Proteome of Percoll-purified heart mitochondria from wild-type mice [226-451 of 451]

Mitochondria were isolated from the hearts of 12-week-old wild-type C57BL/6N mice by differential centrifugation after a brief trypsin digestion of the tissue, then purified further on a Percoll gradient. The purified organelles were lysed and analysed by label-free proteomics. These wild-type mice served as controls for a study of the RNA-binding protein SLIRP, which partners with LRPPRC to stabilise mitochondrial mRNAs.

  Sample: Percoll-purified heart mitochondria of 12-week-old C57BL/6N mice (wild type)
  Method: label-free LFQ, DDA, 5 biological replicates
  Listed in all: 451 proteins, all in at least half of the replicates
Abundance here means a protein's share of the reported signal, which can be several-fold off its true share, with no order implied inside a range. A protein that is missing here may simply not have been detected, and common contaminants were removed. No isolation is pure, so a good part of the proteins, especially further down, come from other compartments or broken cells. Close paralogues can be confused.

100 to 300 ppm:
  Acad12 Acyl-Coenzyme A dehydrogenase family, member 12
  Ak2 Adenylate kinase 2, mitochondrial: annotated in: mitochondrion
  Cyb5b Cytochrome b5 type B: annotated in: mitochondrion
  Ecsit Evolutionarily conserved signaling intermediate in Toll pathway, mitochondrial: annotated in: cytoplasm and nucleus
  Hibadh 3-hydroxyisobutyrate dehydrogenase, mitochondrial: annotated in: mitochondrion
  Pccb Propionyl-CoA carboxylase beta chain, mitochondrial: annotated in: mitochondrion
  Timm10b Mitochondrial import inner membrane translocase subunit Tim10 B: annotated in: mitochondrion

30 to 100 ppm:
  Abcb8 Mitochondrial potassium channel ATP-binding subunit: annotated in: mitochondrion
  Abhd11 sn-1-specific diacylglycerol lipase ABHD11: annotated in: mitochondrion
  Acad9 Complex I assembly factor ACAD9, mitochondrial: annotated in: mitochondrion
  Acadsb Short/branched chain specific acyl-CoA dehydrogenase, mitochondrial: annotated in: mitochondrion
  Acss1 Acetyl-coenzyme A synthetase 2-like, mitochondrial: annotated in: mitochondrion
  Ak3 GTP:AMP phosphotransferase AK3, mitochondrial: annotated in: mitochondrion
  Ak4 Adenylate kinase 4, mitochondrial: annotated in: mitochondrion
  Aldh4a1 Delta-1-pyrroline-5-carboxylate dehydrogenase, mitochondrial: annotated in: mitochondrion
  Aldh5a1 Succinate-semialdehyde dehydrogenase, mitochondrial: annotated in: mitochondrion
  Aldoa Fructose-bisphosphate aldolase A: annotated in: cytoplasm and myofibril
  Apoh Beta-2-glycoprotein 1: annotated in: secreted
  Atad1 Outer mitochondrial transmembrane helix translocase: annotated in: mitochondrion and peroxisome
  C1qbp Complement component 1 Q subcomponent-binding protein, mitochondrial: annotated in: mitochondrion and nucleus
  Ccdc90b Coiled-coil domain-containing protein 90B, mitochondrial: annotated in: mitochondrion
  Chchd6 MICOS complex subunit Mic25: annotated in: mitochondrion
  Chchd7 Coiled-coil-helix-coiled-coil-helix domain-containing protein 7: annotated in: mitochondrion
  Clybl Citramalyl-CoA lyase, mitochondrial: annotated in: mitochondrion
  Cmc1 COX assembly mitochondrial protein homolog: annotated in: mitochondrion
  Coq5 2-methoxy-6-polyprenyl-1,4-benzoquinol methylase, mitochondrial: annotated in: mitochondrion
  Coq7 NADPH-dependent 3-demethoxyubiquinone 3-hydroxylase, mitochondrial: annotated in: mitochondrion
  Cox20 Cytochrome c oxidase assembly protein COX20, mitochondrial: annotated in: mitochondrion
  Dhrs4 Dehydrogenase/reductase SDR family member 4: annotated in: peroxisome
  Dnajc11 DnaJ homolog subfamily C member 11: annotated in: mitochondrion
  Dnajc28 DnaJ homolog subfamily C member 28
  Echdc2 Enoyl-CoA hydratase domain-containing protein 2, mitochondrial: annotated in: mitochondrion
  Echdc3 Enoyl-CoA hydratase domain-containing protein 3, mitochondrial: annotated in: mitochondrion
  Ehd2 EH domain-containing protein 2: annotated in: cell membrane and membrane
  Ethe1 Persulfide dioxygenase ETHE1, mitochondrial: annotated in: cytoplasm and nucleus
  Gapdh Glyceraldehyde-3-phosphate dehydrogenase: annotated in: cytoplasm and cytosol
  Glud1 Glutamate dehydrogenase 1, mitochondrial: annotated in: mitochondrion and endoplasmic reticulum
  Gpd2 Glycerol-3-phosphate dehydrogenase, mitochondrial: annotated in: mitochondrion
  Gpx4 Phospholipid hydroperoxide glutathione peroxidase GPX4: annotated in: mitochondrion and cytoplasm
  Hccs Holocytochrome c-type synthase: annotated in: mitochondrion and membrane
  Hibch 3-hydroxyisobutyryl-CoA hydrolase, mitochondrial: annotated in: mitochondrion
  Hk2 Hexokinase-2: annotated in: mitochondrion and cytoplasm
  Isoc2a Isochorismatase domain-containing protein 2A: annotated in: cytoplasm and nucleus
  L2hgdh L-2-hydroxyglutarate dehydrogenase, mitochondrial: annotated in: mitochondrion
  Lonp1 Lon protease homolog, mitochondrial: annotated in: mitochondrion
  Lrpprc Leucine-rich PPR motif-containing protein, mitochondrial: annotated in: mitochondrion and nucleus
  Mavs Mitochondrial antiviral-signaling protein: annotated in: mitochondrion and peroxisome
  Mff Mitochondrial fission factor: annotated in: mitochondrion and peroxisome
  Mlycd Malonyl-CoA decarboxylase, mitochondrial: annotated in: cytoplasm and mitochondrion
  Mmut Methylmalonyl-CoA mutase, mitochondrial: annotated in: mitochondrion and cytoplasm
  Mrpl11 Large ribosomal subunit protein uL11m: annotated in: mitochondrion
  Mrpl15 Large ribosomal subunit protein uL15m: annotated in: mitochondrion
  Mrpl17 Large ribosomal subunit protein bL17m: annotated in: mitochondrion
  Mrpl2 Large ribosomal subunit protein uL2m: annotated in: mitochondrion
  Mrpl23 Large ribosomal subunit protein uL23m: annotated in: mitochondrion
  Mrpl24 Large ribosomal subunit protein uL24m: annotated in: mitochondrion
  Mrpl3 Large ribosomal subunit protein uL3m: annotated in: mitochondrion
  Mrpl40 Large ribosomal subunit protein mL40: annotated in: mitochondrion
  Mrpl41 Large ribosomal subunit protein mL41: annotated in: mitochondrion
  Mrpl43 Large ribosomal subunit protein mL43: annotated in: mitochondrion
  Mrpl45 Large ribosomal subunit protein mL45: annotated in: mitochondrion
  Mrpl46 Large ribosomal subunit protein mL46: annotated in: mitochondrion
  Mrpl51 Large ribosomal subunit protein mL51: annotated in: mitochondrion
  Mrpl58 Large ribosomal subunit protein mL62: annotated in: mitochondrion
  Mrpl9 Large ribosomal subunit protein bL9m: annotated in: mitochondrion
  Mrps23 Small ribosomal subunit protein mS23: annotated in: mitochondrion
  Mrps35 Small ribosomal subunit protein mS35: annotated in: mitochondrion
  Mrps36 28S ribosomal protein S36, mitochondrial
  Mrrf Ribosome-recycling factor, mitochondrial: annotated in: mitochondrion
  Msrb2 Methionine-R-sulfoxide reductase B2, mitochondrial: annotated in: mitochondrion
  Mtch2 Mitochondrial carrier homolog 2: annotated in: mitochondrion
  Mtfr1l Mitochondrial fission regulator 1-like: annotated in: mitochondrion
  Mtx2 Metaxin-2: annotated in: mitochondrion
  Ndufaf3 NADH dehydrogenase [ubiquinone] 1 alpha subcomplex assembly factor 3: annotated in: nucleus and mitochondrion
  Ndufaf4 NADH dehydrogenase [ubiquinone] 1 alpha subcomplex assembly factor 4: annotated in: mitochondrion and membrane
  Nme2/Nme1 Nucleoside diphosphate kinase B: annotated in: cytoplasm and cell projection
  Opa3 Optic atrophy 3 protein homolog: annotated in: mitochondrion
  Pnkd Probable hydrolase PNKD
  Ppa2 Inorganic pyrophosphatase 2, mitochondrial: annotated in: mitochondrion
  Prxl2b Prostamide/prostaglandin F synthase: annotated in: cytoplasm and cytosol
  Ptrh2 Peptidyl-tRNA hydrolase 2, mitochondrial: annotated in: mitochondrion
  Sco1 Protein SCO1 homolog, mitochondrial: annotated in: mitochondrion
  Sco2 Protein SCO2 homolog, mitochondrial: annotated in: mitochondrion
  Sdr39u1 Epimerase family protein SDR39U1
  Sirt5 NAD-dependent protein deacylase sirtuin-5, mitochondrial: annotated in: mitochondrion and cytoplasm
  Slc25a22 Mitochondrial glutamate carrier 1: annotated in: mitochondrion
  Slc25a42 Mitochondrial coenzyme A transporter SLC25A42: annotated in: mitochondrion
  Slc25a46 Mitochondrial outer membrane protein SLC25A46: annotated in: mitochondrion
  Slmap Sarcolemmal membrane-associated protein: annotated in: cell membrane and sarcolemma
  Sqor Sulfide:quinone oxidoreductase, mitochondrial: annotated in: mitochondrion
  Stoml2 Stomatin-like protein 2, mitochondrial: annotated in: cell membrane and mitochondrion
  Suclg2 Succinate--CoA ligase [GDP-forming] subunit beta, mitochondrial: annotated in: mitochondrion
  Supv3l1 ATP-dependent RNA helicase SUPV3L1, mitochondrial: annotated in: nucleus and mitochondrion
  Surf1 Surfeit locus protein 1: annotated in: mitochondrion
  Taco1 Translational activator of cytochrome c oxidase 1: annotated in: mitochondrion
  Timm29 Mitochondrial import inner membrane translocase subunit Tim29: annotated in: mitochondrion
  Timm50 Mitochondrial import inner membrane translocase subunit TIM50: annotated in: mitochondrion
  Tnni3 Troponin I, cardiac muscle
  Tnnt2 Troponin T, cardiac muscle
  Tomm22 Mitochondrial import receptor subunit TOM22 homolog: annotated in: mitochondrion
  Tomm5 Mitochondrial import receptor subunit TOM5 homolog: annotated in: mitochondrion
  Tomm70 Mitochondrial import receptor subunit TOM70: annotated in: mitochondrion
  Tpm1 Tropomyosin alpha-1 chain: annotated in: cytoplasm and cytoskeleton
  Trap1 Heat shock protein 75 kDa, mitochondrial: annotated in: mitochondrion
  Tsfm Elongation factor Ts, mitochondrial: annotated in: mitochondrion

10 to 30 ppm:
  Acp6 Lysophosphatidic acid phosphatase type 6: annotated in: mitochondrion
  Actg2/Acta1/Actc1/… Actin, gamma-enteric smooth muscle: annotated in: cytoplasm and cytoskeleton
  Alb Albumin: annotated in: secreted
  Armc1 Armadillo repeat-containing protein 1: annotated in: cytoplasm and mitochondrion
  Atp5mj ATP synthase F(0) complex subunit j, mitochondrial: annotated in: mitochondrion
  Bcat2 Branched-chain-amino-acid aminotransferase, mitochondrial: annotated in: mitochondrion
  Bckdhb 2-oxoisovalerate dehydrogenase subunit beta, mitochondrial: annotated in: mitochondrion
  Bola3 BolA-like protein 3: annotated in: mitochondrion
  Ccdc127 Coiled-coil domain-containing protein 127
  Ccdc51 Mitochondrial potassium channel: annotated in: mitochondrion
  Cebpzos Protein CEBPZOS: annotated in: mitochondrion
  Clpp ATP-dependent Clp protease proteolytic subunit, mitochondrial: annotated in: mitochondrion
  Coa6 Cytochrome c oxidase assembly factor 6 homolog: annotated in: mitochondrion
  Csrp3 Cysteine and glycine-rich protein 3: annotated in: nucleus and cytoplasm
  Dglucy D-glutamate cyclase, mitochondrial: annotated in: mitochondrion
  Ehd4 EH domain-containing protein 4: annotated in: early endosome membrane and recycling endosome membrane
  Eno3 Beta-enolase: annotated in: cytoplasm
  Etfrf1 Electron transfer flavoprotein regulatory factor 1: annotated in: mitochondrion
  Fabp4 Fatty acid-binding protein, adipocyte: annotated in: cytoplasm and nucleus
  Fahd1 Oxaloacetate tautomerase FAHD1, mitochondrial: annotated in: mitochondrion and cytoplasm
  Fam210a Protein FAM210A: annotated in: membrane and mitochondrion
  Fundc2 FUN14 domain-containing protein 2: annotated in: mitochondrion and nucleus
  Gcdh Glutaryl-CoA dehydrogenase, mitochondrial: annotated in: mitochondrion
  Gfm1 Elongation factor G, mitochondrial: annotated in: mitochondrion
  Gk Glycerol kinase: annotated in: mitochondrion and nucleus
  H2ac8/H2ac6/Hist1h2ao/… Histone H2A type 1-E: annotated in: nucleus and chromosome
  H4c1 Histone H4: annotated in: nucleus and chromosome
  Hspa5 Endoplasmic reticulum chaperone BiP: annotated in: endoplasmic reticulum and melanosome
  Iars2 Isoleucine--tRNA ligase, mitochondrial: annotated in: mitochondrion
  Iba57 Iron-sulfur cluster assembly factor IBA57, mitochondrial: annotated in: mitochondrion
  Isca2 Iron-sulfur cluster assembly 2 homolog, mitochondrial: annotated in: mitochondrion
  Kif5b Kinesin-1 heavy chain: annotated in: cytoplasm and cytoskeleton
  Kyat3 Kynurenine--oxoglutarate transaminase 3
  Lactb Serine beta-lactamase-like protein LACTB, mitochondrial: annotated in: mitochondrion
  Lap3 Cytosol aminopeptidase: annotated in: cytoplasm
  Ldb3 LIM domain-binding protein 3: annotated in: cytoplasm and perinuclear region
  Lyrm7 Complex III assembly factor LYRM7: annotated in: mitochondrion
  Maip1 m-AAA protease-interacting protein 1, mitochondrial: annotated in: mitochondrion
  Mb Myoglobin: annotated in: cytoplasm and sarcoplasm
  Mcur1 Mitochondrial calcium uniporter regulator 1: annotated in: mitochondrion
  Mecr Enoyl-[acyl-carrier-protein] reductase, mitochondrial: annotated in: mitochondrion
  Mfn1 Mitofusin-1: annotated in: mitochondrion
  Mmaa Methylmalonic aciduria type A homolog, mitochondrial: annotated in: mitochondrion and cytoplasm
  Mmab Corrinoid adenosyltransferase MMAB: annotated in: mitochondrion
  Mpst 3-mercaptopyruvate sulfurtransferase: annotated in: cytoplasm and mitochondrion
  Mpv17 Mitochondrial inner membrane protein Mpv17: annotated in: mitochondrion
  Mrpl1 Large ribosomal subunit protein uL1m: annotated in: mitochondrion
  Mrpl13 Large ribosomal subunit protein uL13m: annotated in: mitochondrion
  Mrpl14 Large ribosomal subunit protein uL14m: annotated in: mitochondrion
  Mrpl16 Large ribosomal subunit protein uL16m: annotated in: mitochondrion
  Mrpl19 Large ribosomal subunit protein bL19m: annotated in: mitochondrion
  Mrpl21 Large ribosomal subunit protein bL21m: annotated in: mitochondrion
  Mrpl22 Large ribosomal subunit protein uL22m: annotated in: mitochondrion
  Mrpl27 Large ribosomal subunit protein bL27m: annotated in: mitochondrion
  Mrpl28 Large ribosomal subunit protein bL28m: annotated in: mitochondrion
  Mrpl30 Large ribosomal subunit protein uL30m: annotated in: mitochondrion
  Mrpl34 Large ribosomal subunit protein bL34m: annotated in: mitochondrion
  Mrpl39 Large ribosomal subunit protein mL39: annotated in: mitochondrion
  Mrpl47 Large ribosomal subunit protein uL29m: annotated in: mitochondrion
  Mrpl53 Large ribosomal subunit protein mL53: annotated in: mitochondrion
  Mrpl55 Large ribosomal subunit protein mL55: annotated in: mitochondrion
  Mrps16 Small ribosomal subunit protein bS16m: annotated in: mitochondrion
  Mrps18a Large ribosomal subunit protein mL66: annotated in: mitochondrion
  Mrps26 Small ribosomal subunit protein mS26: annotated in: mitochondrion
  Mrps9 Small ribosomal subunit protein uS9m: annotated in: mitochondrion
  Mtarc2 Mitochondrial amidoxime reducing component 2: annotated in: mitochondrion and peroxisome
  Mybpc3 Myosin-binding protein C, cardiac-type
  Myl2 Myosin regulatory light chain 2, ventricular/cardiac muscle isoform: annotated in: cytoplasm and myofibril
  Oat Ornithine aminotransferase, mitochondrial: annotated in: mitochondrion
  Pc Pyruvate carboxylase, mitochondrial: annotated in: mitochondrion
  Pitrm1 Presequence protease, mitochondrial: annotated in: mitochondrion
  Pmpcb Mitochondrial-processing peptidase subunit beta: annotated in: mitochondrion
  Pptc7 Protein phosphatase PTC7 homolog: annotated in: mitochondrion
  Prodh Proline dehydrogenase 1, mitochondrial: annotated in: mitochondrion
  Rab1b Ras-related protein Rab-1B: annotated in: cytoplasm and membrane
  Rmdn1 Regulator of microtubule dynamics protein 1: annotated in: cytoplasm and cytoskeleton
  Sccpdh Saccharopine dehydrogenase-like oxidoreductase
  Serpinh1 Serpin H1: annotated in: endoplasmic reticulum
  Shmt2 Serine hydroxymethyltransferase, mitochondrial: annotated in: mitochondrion and cytoplasm
  Timm21 Mitochondrial import inner membrane translocase subunit Tim21: annotated in: mitochondrion
  Timm8b Mitochondrial import inner membrane translocase subunit Tim8 B: annotated in: mitochondrion
  Timmdc1 Complex I assembly factor TIMMDC1, mitochondrial: annotated in: mitochondrion
  Tmem126a Transmembrane protein 126A: annotated in: mitochondrion
  Tmem143 Transmembrane protein 143: annotated in: membrane
  Tomm40 Mitochondrial import receptor subunit TOM40 homolog: annotated in: mitochondrion
  Tomm6 Mitochondrial import receptor subunit TOM6 homolog: annotated in: mitochondrion
  Tpi1 Triosephosphate isomerase: annotated in: cytoplasm
  Tst Thiosulfate sulfurtransferase: annotated in: mitochondrion
  Tubb4b/Tubb4a Tubulin beta-4B chain: annotated in: cytoplasm and cytoskeleton
  Yme1l1 ATP-dependent zinc metalloprotease YME1L1: annotated in: mitochondrion

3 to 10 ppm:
  0610012G03Rik RIKEN cDNA 0610012G03 gene
  Abcb10 ATP-binding cassette sub-family B member 10, mitochondrial: annotated in: mitochondrion
  Abcb7 Iron-sulfur clusters transporter ABCB7, mitochondrial: annotated in: mitochondrion
  Acad8 Isobutyryl-CoA dehydrogenase, mitochondrial: annotated in: mitochondrion
  Acot9/Acot10 Acyl-coenzyme A thioesterase 9, mitochondrial: annotated in: mitochondrion
  Actn2 Alpha-actinin-2: annotated in: cytoplasm and myofibril
  Adhfe1 Hydroxyacid-oxoacid transhydrogenase, mitochondrial: annotated in: mitochondrion
  Cox7a2l Cytochrome c oxidase subunit 7A2-like, mitochondrial: annotated in: mitochondrion
  Cpa3 Mast cell carboxypeptidase A: annotated in: cytoplasmic vesicle and secretory vesicle
  Des Desmin: annotated in: cytoplasm and myofibril
  Dhrs1 Dehydrogenase/reductase SDR family member 1: annotated in: endoplasmic reticulum
  Ehd1 EH domain-containing protein 1: annotated in: recycling endosome membrane and early endosome membrane
  Ephx2 Bifunctional epoxide hydrolase 2: annotated in: cytoplasm and peroxisome
  Hsd17b4 Peroxisomal multifunctional enzyme type 2: annotated in: peroxisome
  Htatip2 Protein HTATIP2: annotated in: cytoplasm
  Mcat Malonyl-CoA-acyl carrier protein transacylase, mitochondrial: annotated in: mitochondrion
  Mrpl20 Large ribosomal subunit protein bL20m: annotated in: mitochondrion
  Mrpl4 Large ribosomal subunit protein uL4m: annotated in: mitochondrion
  Mrpl42 Large ribosomal subunit protein mL42: annotated in: mitochondrion
  Mrpl44 Large ribosomal subunit protein mL44: annotated in: mitochondrion
  Mrpl49 Large ribosomal subunit protein mL49: annotated in: mitochondrion
  Mrpl57 Large ribosomal subunit protein mL63: annotated in: mitochondrion
  Mrps34 Small ribosomal subunit protein mS34: annotated in: mitochondrion
  Myoz2 Myozenin-2: annotated in: cytoplasm and myofibril
  Naca Nascent polypeptide-associated complex subunit alpha, muscle-specific form: annotated in: cytoplasm and nucleus
  Ndufaf6 NADH dehydrogenase (ubiquinone) complex I, assembly factor 6: annotated in: mitochondrion
  Nlrx1 NLR family member X1: annotated in: mitochondrion
  Plin3 Perilipin-3: annotated in: lipid droplet and endosome membrane
  Slc30a9 Proton-coupled zinc antiporter SLC30A9, mitochondrial: annotated in: mitochondrion and nucleus
  Tars2 Threonine--tRNA ligase, mitochondrial: annotated in: mitochondrion

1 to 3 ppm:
  Rmdn3 Regulator of microtubule dynamics protein 3: annotated in: mitochondrion and cytoplasm